Eprs Bifunctional aminoacyl-tRNA synthetase in Mus musculus [IPI00339916]

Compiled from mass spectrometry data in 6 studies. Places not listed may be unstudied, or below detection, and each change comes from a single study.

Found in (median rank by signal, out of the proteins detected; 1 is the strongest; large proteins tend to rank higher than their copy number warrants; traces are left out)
AML12 cells [no. 110 of 4100 (1 study)]
muscle [no. 150 of 3500 (1 study)]
Hepa 1-6 cells [no. 2200 of 4500 (1 study)]

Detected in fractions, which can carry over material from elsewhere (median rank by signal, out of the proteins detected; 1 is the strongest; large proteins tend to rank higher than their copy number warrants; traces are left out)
MH-S cells, extracellular vesicles [no. 31 of 4300 (1 study)]

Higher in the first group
MYC-driven hepatocellular carcinoma (MYC on) vs normal liver (MYC off) — liver of LAP-tTA/tetO-MYC mice — 1.9× (n=9)

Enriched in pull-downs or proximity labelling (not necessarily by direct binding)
DPPA3-FLAG anti-FLAG pull-down vs control IgG — anti-FLAG pull-downs from formaldehyde-crosslinked doxycycline-inducible Dppa3-FLAG mouse embryonic stem cells — 2× (n=3)